IL-17 receptor A blockade and protein levels in imiquimod-inflamed mouse back skin

Mice received imiquimod cream on the back for a week to induce psoriasis-like dermatitis. From day 3 they were given either injections of an antibody that blocks IL-17 receptor A or vehicle gel. IL-17 signalling drives keratinocyte activation and neutrophil recruitment in psoriasis, and blocking it is an established treatment.

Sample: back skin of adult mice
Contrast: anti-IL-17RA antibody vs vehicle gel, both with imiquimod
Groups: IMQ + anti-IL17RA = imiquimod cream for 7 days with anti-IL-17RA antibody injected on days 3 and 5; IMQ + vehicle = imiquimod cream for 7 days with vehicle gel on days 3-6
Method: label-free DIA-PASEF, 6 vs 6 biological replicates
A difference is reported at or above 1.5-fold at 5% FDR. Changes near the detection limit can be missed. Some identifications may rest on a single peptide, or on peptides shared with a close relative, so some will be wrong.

Of 7183 proteins tested, 68 were higher and 173 lower in “IMQ + anti-IL17RA” than in “IMQ + vehicle”.

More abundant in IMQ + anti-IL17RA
Symbol,Protein,Fold,Replicates agreeing
Mppe1,Metallophosphoesterase 1,2.9x,6/6
Asprv1,Retroviral-like aspartic protease 1,2.6x,6/6
Tspo,Translocator protein,2.5x,6/6
Alox12e,"Polyunsaturated fatty acid (12S)/(13S)-lipoxygenase, epidermal-type",2.3x,6/6
Gps2,G protein pathway suppressor 2,2.2x,5/5
Dusp23,Dual specificity protein phosphatase 23,2.1x,5/5
Hoxa6,Homeobox protein Hox-A6,2.1x,5/5
Loricrin,Loricrin,2.1x,5/5
Tmem14c,Transmembrane protein 14C,2.1x,6/6
Clca2,Calcium-activated chloride channel regulator 2,1.9x,6/6
Paqr4,Progestin and adipoQ receptor family member 4,1.9x,5/5
Gamt,Guanidinoacetate N-methyltransferase,1.9x,6/6
Cryab,Alpha-crystallin B chain,1.9x,6/6
Mphosph8,M-phase phosphoprotein 8,1.9x,6/6
Plxdc1,Plexin domain-containing protein 1,1.9x,6/6
Tmod2,Tropomodulin-2,1.9x,5/5
Sectm1a,Secreted and transmembrane protein 1A,1.8x,6/6
Psapl1,Proactivator polypeptide-like 1,1.8x,6/6
Lrrc8b,Volume-regulated anion channel subunit LRRC8B,1.8x,6/6
S100a10,Protein S100-A10,1.8x,6/6
Pdcd4,Programmed cell death protein 4,1.8x,6/6
Znrf2,E3 ubiquitin-protein ligase ZNRF2,1.8x,6/6
Nol3,Nucleolar protein 3,1.7x,6/6
Cfd,Complement factor D,1.7x,6/6
S100a1,Protein S100-A1,1.7x,6/6
Smoc2,SPARC-related modular calcium-binding protein 2,1.7x,6/6
Cst3,Cystatin-C,1.7x,6/6
Celsr2,Cadherin EGF LAG seven-pass G-type receptor 2,1.7x,6/6
Sfrp1,Secreted frizzled-related protein 1,1.7x,6/6
mt-Nd2,NADH-ubiquinone oxidoreductase chain 2,1.7x,6/6
Klf3,Krueppel-like factor 3,1.7x,5/5
Hint1,Adenosine 5'-monophosphoramidase HINT1,1.7x,6/6
Idua,Alpha-L-iduronidase,1.7x,6/6
Clec3b,Tetranectin,1.7x,6/6
Ctc1,CST complex subunit CTC1,1.6x,6/6
Coq10b,"Coenzyme Q-binding protein COQ10 homolog B, mitochondrial",1.6x,6/6
Scara5,Scavenger receptor class A member 5,1.6x,6/6
Rbpms,RNA-binding protein with multiple splicing,1.6x,6/6
Cadm1,Cell adhesion molecule 1,1.6x,6/6
Psmg4,Proteasome assembly chaperone 4,1.6x,6/6
Eif4e3,Eukaryotic translation initiation factor 4E type 3,1.6x,6/6
Sbsn,Suprabasin,1.6x,6/6
Bbox1,Gamma-butyrobetaine dioxygenase,1.6x,6/6
Lgals12,Galectin-12,1.6x,6/6
Epha4,Ephrin type-A receptor 4,1.6x,6/6
Ivl,Involucrin,1.6x,6/6
Trdn,Triadin,1.6x,5/5
Casq1,Calsequestrin-1,1.6x,5/6
Mtnd4,NADH-ubiquinone oxidoreductase chain 4,1.6x,6/6
Ptn,Pleiotrophin,1.6x,6/6
P3h4,Endoplasmic reticulum protein SC65,1.6x,6/6
Coq9,"Ubiquinone biosynthesis protein COQ9, mitochondrial",1.6x,6/6
Golt1b,Vesicle transport protein GOT1B,1.6x,6/6
Uqcr11,Cytochrome b-c1 complex subunit 10,1.5x,6/6
Nudt6,Nucleoside diphosphate-linked moiety X motif 6,1.5x,6/6
Slc2a4,"Solute carrier family 2, facilitated glucose transporter member 4",1.5x,6/6
Cwc15,Spliceosome-associated protein CWC15 homolog,1.5x,5/5
Calm4,Calmodulin-4,1.5x,6/6
Mmtag2,Multiple myeloma tumor-associated protein 2 homolog,1.5x,5/5
Znf706,Zinc finger protein 706,1.5x,6/6
Serpina12,Serpin A12,1.5x,6/6
Cycs,"Cytochrome c, somatic",1.5x,6/6
Cadm4,Cell adhesion molecule 4,1.5x,6/6
Lrrc20,Leucine-rich repeat-containing protein 20,1.5x,6/6
Mybph,Myosin-binding protein H,1.5x,6/6
Cavin3,Caveolae-associated protein 3,1.5x,6/6
Rpl3l,Large ribosomal subunit protein uL3-like,1.5x,5/5
Cyb5b,Cytochrome b5 type B,1.5x,6/6

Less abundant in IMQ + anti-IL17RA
Gene name,Description,Fold,Replicates agreeing
Ngp,Neutrophilic granule protein,17x,6/6
Pglyrp1,Peptidoglycan recognition protein 1,14x,6/6
Ltf,Lactotransferrin,13x,6/6
Camp,Cathelicidin antimicrobial peptide,11x,6/6
Prtn3,Myeloblastin,9.8x,6/6
Mmp9,Matrix metalloproteinase-9,9.6x,6/6
Mpo,Myeloperoxidase,9.6x,6/6
Cd177,CD177 antigen,9.4x,5/5
Elane,Neutrophil elastase,9x,5/5
Ctsg,Cathepsin G,8.9x,6/6
Lcn2,Neutrophil gelatinase-associated lipocalin,8.2x,6/6
Krt77,"Keratin, type II cytoskeletal 1b",7.9x,6/6
Retnlg,Resistin-like gamma,7.3x,5/5
Chil3,Chitinase-like protein 3,6.7x,6/6
Olfm4,Olfactomedin-4,5.9x,6/6
Alox8,Polyunsaturated fatty acid lipoxygenase ALOX8,4.6x,6/6
Padi3,Protein-arginine deiminase type-3,4.4x,6/6
Mmp8,Neutrophil collagenase,4x,6/6
Abcb9,ABC-type oligopeptide transporter ABCB9,3.9x,6/6
Lyz2,Lysozyme C-2,3.9x,6/6
Slc2a3,"Solute carrier family 2, facilitated glucose transporter member 3",3.7x,5/5
Mcemp1,Mast cell-expressed membrane protein 1,3.7x,2/2
Pla2g4d,Cytosolic phospholipase A2 delta,3.6x,5/5
Sprr2f,Small proline-rich protein 2F,3.5x,3/3
Uox,Uricase,3.4x,6/6
Sh3d21,SH3 domain-containing protein 21,3.4x,6/6
Padi4,Protein-arginine deiminase type-4,3.4x,6/6
Krt71,"Keratin, type II cytoskeletal 71",3.1x,6/6
Il1a,Interleukin-1 alpha,3.1x,6/6
Eln,Elastin,3x,6/6
Col4a2,Collagen alpha-2(IV) chain,3x,6/6
Serpina3b,Serine protease inhibitor A3B,3x,4/4
Plet1,Placenta-expressed transcript 1 protein,2.9x,3/3
Krt76,"Keratin, type II cytoskeletal 2 oral",2.8x,6/6
Slc7a11,Cystine/glutamate transporter,2.8x,6/6
Gca,Grancalcin,2.7x,6/6
Prss22,Brain-specific serine protease 4,2.7x,6/6
Col4a3,Collagen alpha-3(IV) chain,2.6x,4/4
Defb3,Beta-defensin 3,2.6x,6/6
Fga,Fibrinogen alpha chain,2.5x,6/6
Fgg,Fibrinogen gamma chain,2.5x,6/6
Hephl1,Ferroxidase HEPHL1,2.5x,6/6
Sbno2,Protein strawberry notch homolog 2,2.4x,3/3
Sprr2h,Small proline-rich protein 2H,2.4x,4/4
Col4a1,Collagen alpha-1(IV) chain,2.4x,5/6
S100a9,Protein S100-A9,2.3x,6/6
Fgb,Fibrinogen beta chain,2.3x,6/6
Sprr2d,Small proline-rich protein 2D,2.3x,5/5
Mark1,Serine/threonine-protein kinase MARK1,2.3x,2/2
Rac2,Ras-related C3 botulinum toxin substrate 2,2.3x,6/6
Cxcl13,C-X-C motif chemokine 13,2.3x,5/5
Pla2g4b,Cytosolic phospholipase A2 beta,2.3x,6/6
Tmem115,Transmembrane protein 115,2.2x,6/6
Phf21a,PHD finger protein 21A,2.2x,4/4
Maff,Transcription factor MafF,2.2x,6/6
Hmgcr,3-hydroxy-3-methylglutaryl-coenzyme A reductase,2.2x,6/6
Mt2,Metallothionein-2,2.2x,4/4
Ceacam1,Cell adhesion molecule CEACAM1,2.2x,5/5
Slpi,Antileukoproteinase,2.2x,4/4
Entpd7,Ectonucleoside triphosphate diphosphohydrolase 7,2.1x,6/6
Lilrb4a,Leukocyte immunoglobulin-like receptor subfamily B member 4A,2.1x,4/4
Ltbp1,Latent-transforming growth factor beta-binding protein 1,2.1x,5/5
Saa1,Serum amyloid A-1 protein,2.1x,4/4
Clk1,Dual specificity protein kinase CLK1,2.1x,2/2
Gsdme,Gasdermin-E,2.1x,5/5
Pfkfb4,"6-phosphofructo-2-kinase/fructose-2,6-bisphosphatase 4",2.1x,6/6
Rragb,Ras-related GTP-binding protein B,2.1x,3/3
S100a8,Protein S100-A8,2x,6/6
Serpina3f,Serine protease inhibitor A3F,2x,6/6
Bcl3,B-cell lymphoma 3 protein homolog,2x,3/3
Junb,Transcription factor JunB,2x,6/6
Dhrs9,Dehydrogenase/reductase SDR family member 9,2x,6/6
Arg1,Arginase-1,2x,6/6
Arid3b,AT-rich interactive domain-containing protein 3B,1.9x,3/3
Lbp,Lipopolysaccharide-binding protein,1.9x,6/6
Tnfaip2,Tumor necrosis factor alpha-induced protein 2,1.9x,6/6
Slc5a1,Sodium/glucose cotransporter 1,1.9x,6/6
Alox5ap,Arachidonate 5-lipoxygenase-activating protein,1.9x,6/6
Gjb2,Gap junction beta-2 protein,1.9x,6/6
Sprr1a,Cornifin-A,1.9x,5/5
Ifitm2,Interferon-induced transmembrane protein 2,1.9x,5/5
Crispld2,Cysteine-rich secretory protein LCCL domain-containing 2,1.8x,6/6
Igkv6-17,Immunoglobulin kappa chain variable 6-17,1.8x,6/6
Epha2,Ephrin type-A receptor 2,1.8x,6/6
Hk3,Hexokinase-3,1.8x,6/6
Dsc2,Desmocollin-2,1.8x,6/6
Ncf4,Neutrophil cytosol factor 4,1.8x,6/6
Ldlr,Low-density lipoprotein receptor,1.8x,6/6
Fosl2,Fos-related antigen 2,1.8x,5/5
Pzp,Pregnancy zone protein,1.8x,6/6
Fchsd1,F-BAR and double SH3 domains protein 1,1.8x,6/6
Krt6b,"Keratin, type II cytoskeletal 6B",1.8x,6/6
Saa3,Serum amyloid A-3 protein,1.8x,4/4
Ppif,"Peptidyl-prolyl cis-trans isomerase F, mitochondrial",1.8x,6/6
C5ar1,C5a anaphylatoxin chemotactic receptor 1,1.8x,4/4
Ncf2,Neutrophil cytosol factor 2,1.8x,6/6
Far1,Fatty acyl-CoA reductase 1,1.8x,6/6
Prss27,Serine protease 27,1.8x,6/6
Pla2g4e,Cytosolic phospholipase A2 epsilon,1.7x,6/6
Ptges,Prostaglandin E synthase,1.7x,6/6
Syne1,Nesprin-1,1.7x,6/6
Cyba,Cytochrome b-245 light chain,1.7x,5/5
Pstpip2,Proline-serine-threonine phosphatase-interacting protein 2,1.7x,4/4
Plp2,Proteolipid protein 2,1.7x,6/6
Gk,Glycerol kinase,1.7x,6/6
Abhd17c,Alpha/beta hydrolase domain-containing protein 17C,1.7x,5/5
Krt17,"Keratin, type I cytoskeletal 17",1.7x,6/6
C3,Complement C3,1.7x,6/6
Ms4a6d,Membrane-spanning 4-domains subfamily A member 6D,1.7x,6/6
Mcpt8,Mast cell protease 8,1.7x,6/6
Lpo,Lactoperoxidase,1.7x,6/6
Tgm1,Protein-glutamine gamma-glutamyltransferase K,1.7x,6/6
Ifrd1,Interferon-related developmental regulator 1,1.7x,6/6
Plaur,Urokinase plasminogen activator surface receptor,1.7x,4/4
Vcam1,Vascular cell adhesion protein 1,1.7x,6/6
Ripor2,Rho family-interacting cell polarization regulator 2,1.7x,4/4
Rnase2b,Ribonuclease 2B,1.7x,6/6
Marcks,Myristoylated alanine-rich C-kinase substrate,1.7x,6/6
Cyfip2,Cytoplasmic FMR1-interacting protein 2,1.7x,6/6
Fdft1,Squalene synthase,1.7x,6/6
Sdr9c7,Short-chain dehydrogenase/reductase family 9C member 7,1.7x,6/6
Cyp26b1,Cytochrome P450 26B1,1.7x,6/6
Nubp2,Cytosolic Fe-S cluster assembly factor NUBP2,1.6x,6/6
Osmr,Oncostatin-M-specific receptor subunit beta,1.6x,6/6
Mbl1,Mannose-binding protein A,1.6x,6/6
Orc3,Origin recognition complex subunit 3,1.6x,6/6
Tnc,Tenascin,1.6x,6/6
Dennd4b,DENN domain-containing protein 4B,1.6x,6/6
Napsa,Napsin-A,1.6x,6/6
Epn3,Epsin-3,1.6x,6/6
Hmgcs1,"Hydroxymethylglutaryl-CoA synthase, cytoplasmic",1.6x,6/6
Sprr1b,Cornifin-B,1.6x,6/6
Itih4,"Inter alpha-trypsin inhibitor, heavy chain 4",1.6x,6/6
Wipf1,WAS/WASL-interacting protein family member 1,1.6x,5/5
H3-5/H3-3a,Histone H3.3C,1.6x,6/6
Plau,Urokinase-type plasminogen activator,1.6x,6/6
Cybb,NADPH oxidase 2,1.6x,6/6
Atp2a3,Sarcoplasmic/endoplasmic reticulum calcium ATPase 3,1.6x,6/6
Alox12b,"Arachidonate 12-lipoxygenase, 12R-type",1.6x,6/6
Sqstm1,Sequestosome-1,1.6x,6/6
Ccdc88b,Coiled-coil domain-containing protein 88B,1.6x,6/6
Cyp4f3,Cytochrome P450 4F3,1.6x,6/6
Lsp1,Lymphocyte-specific protein 1,1.6x,5/5
Tymp,Thymidine phosphorylase,1.6x,3/3
Apobr,Apolipoprotein B receptor,1.6x,5/5
Stfa2,Stefin-2,1.6x,6/6
Herc2,E3 ubiquitin-protein ligase HERC2,1.6x,6/6
Plscr1,Phospholipid scramblase 1,1.6x,4/4
Il36g,Interleukin-36 gamma,1.6x,6/6
Aldh3b1,Aldehyde dehydrogenase family 3 member B1,1.6x,6/6
Nucks1,Nuclear ubiquitous casein and cyclin-dependent kinase substrate 1,1.6x,4/4
Larp4,La-related protein 4,1.6x,6/6
Pla2g7,Platelet-activating factor acetylhydrolase,1.6x,6/6
Sting1,Stimulator of interferon genes protein,1.6x,6/6
Spi1,Transcription factor PU.1,1.6x,6/6
Plekha2,Pleckstrin homology domain-containing family A member 2,1.6x,6/6
Ctse,Cathepsin E,1.5x,5/5
Itih1,Inter-alpha-trypsin inhibitor heavy chain H1,1.5x,6/6
Plin2,Perilipin-2,1.5x,6/6
Tmcc1,Transmembrane and coiled-coil domains protein 1,1.5x,6/6
Fgr,Tyrosine-protein kinase Fgr,1.5x,6/6
Coro1a,Coronin-1A,1.5x,6/6
Ajuba,LIM domain-containing protein ajuba,1.5x,6/6
Tfrc,Transferrin receptor protein 1,1.5x,6/6
Aqp1,Aquaporin-1,1.5x,6/6
Slfn1,Schlafen family member 1,1.5x,3/3
Adpgk,ADP-dependent glucokinase,1.5x,6/6
Pik3cg,"Phosphatidylinositol 4,5-bisphosphate 3-kinase catalytic subunit gamma isoform",1.5x,6/6
Kifc3,Kinesin-like protein KIFC3,1.5x,6/6
Ncf1,Neutrophil cytosol factor 1,1.5x,6/6
Rassf2,Ras association domain-containing protein 2,1.5x,6/6
Il1rn,Interleukin-1 receptor antagonist protein,1.5x,6/6

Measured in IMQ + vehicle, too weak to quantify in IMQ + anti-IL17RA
Gene,Protein,Replicates detected
Pole3,DNA polymerase epsilon subunit 3,6/6

Neutrophil proteins (Ngp, Pglyrp1, Ltf, Camp, Prtn3, Mmp9, Mpo, Elane, Cd177) drop about 9- to 17-fold, in line with reduced neutrophil recruitment after IL-17 pathway blockade. Il1a is also lower. Differentiation markers such as loricrin rise modestly.